# Pseudomonas aeruginosa PA4465 (Nucleotide-binding protein PA4465) [Q9HVV3]

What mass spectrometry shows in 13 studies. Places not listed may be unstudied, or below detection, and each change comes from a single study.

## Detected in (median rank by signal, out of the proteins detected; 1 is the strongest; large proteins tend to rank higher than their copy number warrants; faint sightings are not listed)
cultured cells | rank 730 of 2800 (11 studies, middle half 620 to 890)
cultured cells (Pseudomonas aeruginosa with Pseudomonas phage phiKZ) | rank 1100 of 3000 (2 studies, 1000 to 1100)
cultured cells (Pseudomonas aeruginosa with Pseudomonas phage WCHPA-P1) | rank 1500 of 3400 (1 study)
intracellular in epithelial cells (Pseudomonas aeruginosa with Homo sapiens) | rank 2100 of 4200 (1 study)